# Vcl (Vinculin), Mus musculus (entries 1 to 213 of 639)

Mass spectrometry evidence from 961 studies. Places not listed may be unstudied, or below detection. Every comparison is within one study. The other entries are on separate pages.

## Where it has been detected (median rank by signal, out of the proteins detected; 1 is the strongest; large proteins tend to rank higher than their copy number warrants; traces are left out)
- glomeruli: rank 4 of 9700 (1 study)
- mesangial cells: rank 5 of 3500 (1 study)
- kidney glomerulus: rank 16 of 8800 (1 study)
- liver sinusoidal endothelial cells: rank 14 of 6500 (1 study)
- thoracic aorta: rank 16 of 4400 (2 studies, 7 to 25)
- aortic root: rank 12 of 2400 (1 study)
- blood basophils: rank 15 of 3700 (1 study)
- small mesenteric artery: rank 9 of 1100 (1 study)
- LLC cells: rank 21 of 5500 (1 study)
- CLU177 cells: rank 23 of 4100 (1 study)
- middle cerebral artery: rank 12 of 1100 (1 study)
- podocytes: rank 30 of 5500 (2 studies, 17 to 43)
- skin fibroblasts: rank 30 of 5400 (1 study)
- aortic arch: rank 17 of 1700 (3 studies, 6 to 39)
- aorta: rank 24 of 2800 (6 studies, 12 to 45)
- pericytes: rank 33 of 5000 (1 study)
- liver endothelial cells: rank 30 of 4100 (1 study)
- alveolar type 2 cells: rank 30 of 3700 (1 study)
- glomerulus: rank 33 of 4200 (5 studies, 17 to 210)
- lung fibroblasts: rank 47 of 7100 (1 study)
- glomerular endothelial cells: rank 36 of 4000 (1 study)
- lung: rank 43 of 5000 (22 studies, middle half 19 to 76)
- superior mesenteric artery: rank 30 of 2400 (1 study)
- spinal cord neural stem cells: rank 50 of 5400 (1 study)
- lung neutrophils: rank 44 of 4000 (2 studies, 37 to 51)
- TtT/GF cells: rank 31 of 2000 (1 study)
- KPK cells: rank 45 of 3700 (1 study)
- carotid artery: rank 13 of 300 (1 study)
- colon: rank 44 of 3300 (12 studies, middle half 33 to 65)
- cecum: rank 53 of 4200 (1 study)
- diaphragm: rank 70 of 6100 (1 study)
- cortical astrocytes: rank 56 of 3900 (2 studies, 11 to 100)
- peripheral nerve: rank 49 of 2900 (1 study)
- B16-F10 cells: rank 78 of 7400 (1 study)
- fibroblasts: rank 74 of 6400 (2 studies, 21 to 130)
- ML-1 cells: rank 79 of 7000 (1 study)
- peritoneal mast cells: rank 65 of 4700 (1 study)
- flexor digitorum brevis muscle: rank 40 of 1700 (1 study)
- colon (Mus musculus with Citrobacter rodentium): rank 69 of 4700 (1 study)
- tenocytes: rank 80 of 6200 (1 study)
- bone marrow neutrophils: rank 64 of 3700 (4 studies, 30 to 210)
- lung tumor: rank 75 of 5000 (2 studies, 25 to 120)
- intestinal smooth muscle: rank 34 of 960 (1 study)
- distal colon: rank 87 of 6000 (1 study)
- iKras PDAC cells: rank 82 of 5100 (1 study)
- gastric epithelial cells: rank 77 of 4400 (1 study)
- synovial fluid: rank 52 of 2000 (1 study)
- lymph node fibroblastic reticular cells: rank 64 of 2800 (1 study)
- MH22a cells: rank 100 of 6300 (1 study)
- brain endothelial cells: rank 70 of 3100 (7 studies, 4 to 160)
- large intestine: rank 110 of 7300 (1 study)
- stomach: rank 120 of 7700 (3 studies, 83 to 150)
- sublingual gland: rank 85 of 3900 (1 study)
- MPC3 cells: rank 69 of 2500 (1 study)
- embryo head: rank 120 of 7400 (1 study)
- kidney (Mus musculus with Mouse kidney parvovirus): rank 66 of 2100 (1 study)
- proximal colon: rank 110 of 5900 (1 study)
- muscle satellite cells: rank 76 of 2700 (1 study)
- reticulocytes: rank 66 of 2000 (1 study)
- circle of Willis: rank 94 of 4000 (1 study)
- heart infarct border zone: rank 82 of 2900 (1 study)
- epididymal white adipose tissue: rank 110 of 4800 (5 studies, 7 to 440)
- lung endothelial cells: rank 47 of 900 (1 study)
- calvarial osteoblasts: rank 110 of 4800 (1 study)
- intestine: rank 120 of 6000 (4 studies, 24 to 220)
- right atrium: rank 120 of 5500 (2 studies, 55 to 180)
- NIH-3T3 cells: rank 110 of 4300 (9 studies, middle half 78 to 200)
- B16 cells: rank 130 of 5600 (1 study)
- cortical thymic epithelial cells: rank 94 of 2900 (1 study)
- left atrium: rank 130 of 5300 (2 studies, 64 to 190)
- jejunum: rank 120 of 4500 (4 studies, 33 to 340)
- embryonic fibroblasts: rank 130 of 4800 (26 studies, middle half 47 to 210)
- muscle: rank 110 of 3500 (3 studies, 76 to 200)
- bEnd.3 cells: rank 150 of 5300 (2 studies, 26 to 260)
- C2C12 cells: rank 160 of 6100 (2 studies, 120 to 190)
- colon epithelium (Mus musculus with Citrobacter rodentium): rank 160 of 6300 (1 study)
- myeloid-derived suppressor cells: rank 38 of 340 (1 study)
- ileum: rank 83 of 1600 (3 studies, 19 to 140)
- LM3 cells: rank 160 of 5800 (1 study)
- embryonic heart ventricle: rank 47 of 500 (1 study)
- testis: rank 150 of 4800 (10 studies, middle half 120 to 300)
- preosteoclasts: rank 160 of 5600 (1 study)
- GT1-7 cells: rank 130 of 3700 (1 study)
- subcutaneous adipose tissue: rank 170 of 6200 (2 studies, 140 to 200)
- visceral adipose tissue: rank 170 of 6300 (2 studies)
- skeletal muscle endothelial cells: rank 62 of 810 (1 study)
- heart left ventricle: rank 110 of 2500 (8 studies, middle half 45 to 130)
- rectus femoris muscle: rank 120 of 2700 (1 study)
- granulosa cells: rank 130 of 3200 (1 study)
- cortical projection neurons: rank 91 of 1400 (1 study)
- dendritic cells: rank 57 of 560 (1 study)
- Hoxb8-FL cells: rank 130 of 2600 (1 study)
- Pfa1 cells: rank 160 of 4100 (1 study)
- right ventricle: rank 170 of 4800 (4 studies, 110 to 270)
- colon epithelial cells: rank 170 of 4700 (5 studies, 160 to 280)
- blood myeloid cells: rank 200 of 6000 (1 study)
- submandibular gland: rank 160 of 3900 (1 study)
- heart: rank 150 of 3300 (39 studies, middle half 64 to 280)
- gonadal adipose tissue: rank 210 of 6400 (1 study)
- kidney: rank 190 of 5100 (27 studies, middle half 140 to 420)
- spleen: rank 210 of 6300 (12 studies, middle half 38 to 360)
- ileum (Mus musculus with Schistosoma mansoni): rank 90 of 1100 (1 study)
- forepaw: rank 160 of 3500 (1 study)
- left ventricle: rank 190 of 4600 (7 studies, 88 to 270)
- cortico-hippocampal neurons: rank 170 of 3800 (1 study)
- cardiac outflow tract: rank 230 of 6200 (1 study)
- tail tendon: rank 140 of 2300 (1 study)
- heart endothelial cells: rank 89 of 820 (1 study)
- spinal cord stem cell cultures: rank 220 of 4900 (1 study)
- ear dermis: rank 140 of 2000 (1 study)
- back skin dermis: rank 140 of 1900 (1 study)
- blood progenitor cells: rank 290 of 8300 (1 study)
- gonadal white adipocytes: rank 280 of 7600 (1 study)
- spermatogonia: rank 250 of 5900 (2 studies, 230 to 260)
- C2C12 myotubes: rank 200 of 3700 (4 studies, 100 to 310)
- periodontal ligament: rank 72 of 500 (1 study)
- abscess interface (Mus musculus with Staphylococcus aureus): rank 150 of 2200 (1 study)
- cecal submucosal edema: rank 150 of 2100 (1 study)
- ovary: rank 290 of 6900 (2 studies, 64 to 510)
- cochlea: rank 120 of 1300 (1 study)
- sciatic nerve: rank 260 of 5500 (6 studies, 37 to 470)
- Hoxb8-derived neutrophils: rank 220 of 3900 (1 study)
- cerebral microvessels: rank 170 of 2300 (1 study)
- small intestine: rank 250 of 5200 (3 studies, 150 to 350)
- neocortex: rank 260 of 5100 (1 study)
- somites: rank 310 of 7500 (1 study)
- forearm bone: rank 290 of 6400 (1 study)
- bone marrow myeloid cells: rank 63 of 300 (1 study)
- spermatocytes: rank 310 of 7000 (1 study)
- lineage-negative bone marrow cells: rank 240 of 4000 (1 study)
- MC3T3 cells: rank 85 of 480 (1 study)
- hepatocellular carcinoma tumor: rank 130 of 1100 (1 study)
- prefrontal cortex: rank 290 of 5600 (4 studies, 140 to 520)
- mini-oocytes: rank 310 of 6000 (1 study)
- hippocampal slice culture: rank 170 of 1800 (1 study)
- calvaria: rank 270 of 4600 (1 study)
- bone marrow monocytes: rank 260 of 4100 (1 study)
- back skin: rank 240 of 3600 (1 study)
- intestinal crypts: rank 250 of 3800 (2 studies, 94 to 400)
- tendon: rank 220 of 3000 (2 studies, 190 to 260)
- bone marrow stromal cells: rank 120 of 800 (1 study)
- posterior presomitic mesoderm: rank 360 of 7400 (1 study)
- reprogrammed hepatocytes: rank 260 of 3800 (1 study)
- subcutaneous white adipose tissue: rank 330 of 6100 (3 studies, 210 to 380)
- pancreatic cancer organoids: rank 300 of 5100 (1 study)
- lung tumor-derived cells: rank 180 of 1800 (1 study)
- anterior presomitic mesoderm: rank 370 of 7500 (1 study)
- cardiomyocytes: rank 170 of 1600 (4 studies, 80 to 390)
- pelvis: rank 330 of 6100 (1 study)
- monocytic MDSCs: rank 180 of 1900 (1 study)
- prostate: rank 240 of 3100 (2 studies, 230 to 250)
- peritoneal exudate cells: rank 300 of 4700 (1 study)
- bronchoalveolar lavage fluid: rank 190 of 1900 (2 studies, 110 to 270)
- C2C12 myoblasts: rank 180 of 1700 (1 study)
- MEF cells: rank 320 of 5100 (1 study)
- dorsal root ganglion: rank 400 of 7900 (3 studies, 43 to 430)
- AML cells: rank 340 of 5600 (1 study)
- osteoclasts: rank 270 of 3400 (1 study)
- type II pneumocytes: rank 180 of 1600 (1 study)
- leukemia stem cells: rank 360 of 6100 (2 studies, 220 to 500)
- MutuDC cells: rank 380 of 6400 (1 study)
- paw skin: rank 400 of 6900 (2 studies, 330 to 460)
- cortical cultures: rank 320 of 4200 (1 study)
- mIMCD-3 cells: rank 350 of 5100 (2 studies, 260 to 440)
- cortical cultures (Mus musculus with Human alphaherpesvirus 1): rank 320 of 4100 (1 study)
- colonic mucus: rank 200 of 1500 (1 study)
- adipose tissue: rank 420 of 6500 (1 study)
- head: rank 400 of 5800 (1 study)
- AML12 cells: rank 340 of 4100 (3 studies, 62 to 420)
- primary myoblasts: rank 380 of 5000 (2 studies, 280 to 490)
- mast cells: rank 440 of 6600 (1 study)
- trachea: rank 200 of 1300 (1 study)
- bone marrow: rank 280 of 2600 (5 studies, 130 to 300)
- embryo: rank 410 of 5400 (2 studies, 400 to 420)
- kidney cortex: rank 240 of 1800 (1 study)
- skeletal muscle: rank 310 of 3000 (18 studies, middle half 200 to 480)
- NCU10K cells: rank 340 of 3600 (1 study)
- femur: rank 340 of 3700 (2 studies, 300 to 380)
- 3T3-L1 adipocytes: rank 310 of 3000 (1 study)
- CT26 cells: rank 260 of 2100 (1 study)
- astrocytes: rank 480 of 6800 (2 studies, 390 to 560)
- seminal vesicle: rank 140 of 560 (1 study)
- KP-1 cells: rank 360 of 3600 (1 study)
- bone marrow inflammatory monocytes: rank 500 of 6700 (1 study)
- muscle stem cells: rank 470 of 5900 (2 studies, 150 to 780)
- kidney tubules: rank 480 of 6100 (2 studies, 470 to 490)
- intestinal organoids: rank 420 of 4600 (3 studies, 380 to 1200)
- triceps brachii muscle: rank 280 of 2000 (1 study)
- extensor digitorum longus muscle: rank 370 of 3400 (2 studies, 85 to 650)
- forebrain: rank 440 of 4700 (2 studies, 37 to 850)
- muscle-tendon junction: rank 380 of 3400 (1 study)
- kidney abscess (Mus musculus with Staphylococcus aureus): rank 300 of 2100 (1 study)
- skin: rank 340 of 2600 (4 studies, 100 to 510)
- soleus muscle: rank 390 of 3500 (8 studies, middle half 240 to 480)
- cardiac endothelial cells: rank 310 of 2100 (1 study)
- humerus: rank 100 of 240 (1 study)
- B cells: rank 520 of 6000 (3 studies, 190 to 1500)
- kidney medullary cells: rank 440 of 4200 (1 study)
- hepatocytes: rank 430 of 3900 (5 studies, 120 to 1000)
- colon enterocytes: rank 270 of 1500 (1 study)
- thalamus: rank 510 of 5200 (2 studies, 180 to 840)
- gastruloids: rank 510 of 5000 (1 study)
- brown adipose tissue: rank 440 of 3800 (12 studies, middle half 230 to 560)
- Ba/F3 cells: rank 510 of 4900 (3 studies, 390 to 520)
- frontal cortex: rank 530 of 5400 (2 studies, 380 to 690)
- Hoxb8 progenitor cells: rank 500 of 4800 (1 study)
- saliva: rank 380 of 2700 (1 study)
- pulmonary artery smooth muscle cells: rank 350 of 2200 (1 study)
- E0771 cells: rank 590 of 6000 (1 study)
- quadriceps muscle: rank 430 of 3100 (3 studies, 120 to 560)
- pancreatic cancer cells: rank 660 of 7100 (1 study)
- ascites: rank 300 of 1500 (2 studies, 280 to 320)
- pancreas: rank 550 of 4800 (4 studies, 150 to 1300)